== Low-density lipoprotein receptor-related protein 1B (Lrp1b), Mus musculus ==

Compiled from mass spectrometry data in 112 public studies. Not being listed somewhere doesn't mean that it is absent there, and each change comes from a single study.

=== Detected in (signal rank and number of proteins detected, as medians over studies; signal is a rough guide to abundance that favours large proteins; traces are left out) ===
- J774A.1 cells (Mus musculus with Mycobacterium smegmatis)	#88 of 430 (1 study)
- J774A.1 cells	#120 of 430 (1 study)
- femur	#710 of 6200 (1 study)
- pelvis	#860 of 6100 (1 study)
- forearm bone	#1100 of 6400 (1 study)
- cortex	#1200 of 6700 (1 study)
- cortical GFP-negative cells	#1200 of 3900 (2 studies, 490 to 2000)
- calvaria	#1400 of 4600 (1 study)
- tendon	#1100 of 2300 (1 study)
- prefrontal cortex	#2100 of 5600 (4 studies, 1700 to 2500)
- cerebrospinal fluid	#1300 of 2100 (2 studies, 1000 to 1500)
- cortical neurons	#2500 of 7300 (2 studies, 1700 to 3200)
- thalamus	#2700 of 8800 (1 study)
- frontal cortex	#2200 of 5400 (2 studies, 720 to 3600)
- nucleus accumbens	#2200 of 5400 (1 study)
- astrocytes	#2200 of 5500 (1 study)
- embryonic fibroblasts	#2600 of 6400 (7 studies, 540 to 4900)
- muscle stem cells	#2800 of 6900 (1 study)
- cerebral cortex	#2800 of 6700 (8 studies, middle half 2300 to 3800)
- liver	#2700 of 6500 (12 studies, middle half 2000 to 3100)
- dentate gyrus	#2400 of 4700 (1 study)
- hippocampus	#2900 of 5700 (20 studies, middle half 2600 to 3800)
- striatum	#3100 of 6500 (5 studies, 620 to 4100)
- brain	#3000 of 6000 (22 studies, middle half 2100 to 3700)
- NIH-3T3 cells	#3400 of 6800 (1 study)
- macrophages	#3100 of 5500 (2 studies)
- alveolar macrophages	#2700 of 4000 (1 study)
- cerebellum	#3600 of 6900 (1 study)
- hippocampal neurons	#4000 of 8000 (1 study)
- brain endothelial cells	#3400 of 5500 (1 study)
- hypothalamus	#3900 of 6200 (2 studies, 3600 to 4100)
- hepatoma cells	#4600 of 8600 (1 study)
- kidney	#5300 of 11000 (1 study)
- kidney glomerulus	#4800 of 8800 (1 study)
- CD8+ T cells	#4600 of 7700 (1 study)
- lung	#4700 of 7900 (2 studies, 4200 to 5200)
- primary neurons	#6000 of 9200 (1 study)
- glomeruli	#6800 of 9700 (1 study)

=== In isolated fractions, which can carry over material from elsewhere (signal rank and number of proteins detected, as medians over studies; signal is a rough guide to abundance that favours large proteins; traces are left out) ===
- brain, extracellular vesicles	#250 of 1200 (1 study)
- dermal microvascular endothelial cells, extracellular vesicles	#520 of 3300 (1 study)
- cerebral cortex, synaptoneurosomes	#860 of 8600 (1 study)
- brain, membranes	#750 of 3900 (1 study)

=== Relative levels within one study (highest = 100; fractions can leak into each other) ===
- brain 100, liver 19, kidney 10
- brain 100, liver 45, kidney 38
- fractions of neural stem cells: nucleus 100, whole 49, cytosol 42
- fractions of 4T1 cells: small extracellular vesicles 100, 2800 g pellet 35, blebbisomes 24, large extracellular vesicles 22, down to motile vesicles 1

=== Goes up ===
- NPLC0393 vs no NPLC0393, both with CCl4 — liver of male C57BL/6 mice — 1.9x (n=3)
- IL-4 and IL-33 vs untreated — cultured primary mouse mast cells — quantified only in IL-4 + IL-33 (n=4)
- IFN-γ activation vs resting — phagosomes isolated from RAW264.7 mouse macrophages — 7.4x (n=3)

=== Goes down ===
- trametinib plus nintedanib (3 days) vs untreated — secreted proteins in concentrated culture supernatant of mouse 9091 pancreatic cancer cells — 1.7x (n=3)
- trametinib plus nintedanib (7 days) vs untreated — secreted proteins in concentrated culture supernatant of mouse 9091 pancreatic cancer cells — 1.7x (n=3)
- 450 mOsm/l medium vs 350 mOsm/l control, both at 37 °C — quiescent primary lung fibroblasts from mice, grown to confluence in culture — 1.4x (n=2)
- Neisseria OMVs (50 µg/mL, 24 h) vs PBS — mouse macrophages in culture — 2.4x (n=3)

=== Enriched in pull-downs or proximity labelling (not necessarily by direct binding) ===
- PSD95 intrabody-TurboID vs control TurboID, wild-type mice, 1 month — biotinylated proteins captured from hippocampal CA1 pyramidal neurons of mice — 2.4x (n=4)
- PSD95 intrabody-TurboID vs control TurboID, AppNL-G-F mice, 1 month — biotinylated proteins captured from hippocampal CA1 pyramidal neurons of mice — 2.4x (n=4)
- PSD95 intrabody-TurboID vs control TurboID, wild-type mice, 6 months — biotinylated proteins captured from hippocampal CA1 pyramidal neurons of mice — 2.6x (n=4)
- PSD95 intrabody-TurboID vs control TurboID, AppNL-G-F mice, 6 months — biotinylated proteins captured from hippocampal CA1 pyramidal neurons of mice — 2.4x (n=4)
- anti-IgLON5 antibody-induced IgLON5 cluster proximity labeling vs control IgG labeling — primary hippocampal neurons from wild-type neonatal mice cultured to DIV12, biotinylated by antibody-guided proximity labeling — 2.9x (n=4)
- PSD-targeted TurboID vs no TurboID — streptavidin pull-downs from somatosensory cortex of Sim1-Cre mice (layer 5 PT neurons) — quantified only in Sim1 PSD (n=2)
- Anxa1-Cre APEX2 pull-down vs Cre-negative control, Lrrk2 G2019S vehicle — streptavidin pull-downs of APEX2-biotinylated proteins from the striatum of adult mice with Anxa1-Cre-targeted dopamine axons — quantified only in G2019S vehicle (n=3)
- Anxa1-Cre APEX2 pull-down vs Cre-negative control, Lrrk2 G2019S vehicle — streptavidin pull-downs of APEX2-biotinylated proteins from the substantia nigra pars compacta of adult mice with Anxa1-Cre-targeted dopamine neurons — quantified only in G2019S vehicle (n=3)

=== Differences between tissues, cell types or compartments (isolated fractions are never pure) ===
- MoVes vs large EVs — extracellular vesicles from mouse 4T1 breast cancer cells — 25x lower (n=3)
- isolated brain endothelial cells vs full brain tissue — Mus musculus — 2.1x lower (n=4)
- cerebellum vs frontal cortex — Mus musculus — 2.9x lower (n=8)
- GFP-positive interneurons vs GFP-negative cells, both from sham mice — Mus musculus — 1.6x lower (n=6)
- GFP-positive interneurons vs GFP-negative cells, both sham — Mus musculus — 2.2x lower (n=6)
- kidney vs brain — Mus musculus — 10x lower (n=2)
- kidney vs brain — Mus musculus — 2.7x lower (n=2)
- liver vs brain — Mus musculus — 5.4x lower (n=2)
- liver vs brain — Mus musculus — 2.3x lower (n=2)
- nucleus vs whole cell input — mouse neural stem cells — 2x higher (n=4)
- nucleus vs cytosol — mouse neural stem cells — 2.4x higher (n=4)